**Dmel\CG12848 (IP05433p) in Drosophila melanogaster [Q9W114]**

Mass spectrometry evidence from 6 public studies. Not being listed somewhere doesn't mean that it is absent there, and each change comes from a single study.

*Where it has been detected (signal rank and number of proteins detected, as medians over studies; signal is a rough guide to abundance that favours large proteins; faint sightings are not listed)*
  prepupa [no. 1800 of 6900 (1 study)]
  larva [no. 2600 of 5100 (2 studies, 1900 to 3400)]
  testis [no. 3900 of 5700 (1 study)]

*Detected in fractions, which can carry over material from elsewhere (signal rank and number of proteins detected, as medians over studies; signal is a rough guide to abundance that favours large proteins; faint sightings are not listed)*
  S2 cells, lipid droplets [no. 990 of 4100 (1 study)]

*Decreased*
  P. entomophila infection (16 h) vs uninfected — dissected guts of adult male Drosophila melanogaster — 1.7× (n=5)
  P. entomophila infection (16 h) vs uninfected — dissected guts of adult female Drosophila melanogaster — 2× (n=5)
  POLγ exonuclease-deficient mtDNA mutator vs tamas wild-type control — whole third instar Drosophila melanogaster larvae — 2.2× (n=4)

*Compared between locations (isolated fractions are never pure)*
  jump muscle vs flight muscle — Drosophila melanogaster — 3× lower (n=2)